maptb – Microtubule-associated protein, Danio rerio

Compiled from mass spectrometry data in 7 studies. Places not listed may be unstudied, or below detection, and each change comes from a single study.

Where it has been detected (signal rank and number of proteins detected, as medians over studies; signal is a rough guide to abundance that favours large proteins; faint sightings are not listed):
- telencephalon | #89 of 700 (1 study)
- medulla oblongata | #190 of 580 (1 study)
- tectum and habenula | #300 of 720 (1 study)
- embryo | #1700 of 7700 (1 study)
- eye | #1300 of 2700 (1 study)
- larva | #2100 of 6000 (1 study)
- atrium | #2200 of 5300 (1 study)
- larval trunk | #2700 of 5700 (1 study)
- PAC2 cells | #3000 of 6400 (1 study)

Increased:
- day 28 (late stationary phase) vs day 4 (early exponential phase) — zebrafish PAC2 embryonic cell line cultured cells — 1.5× (n=3)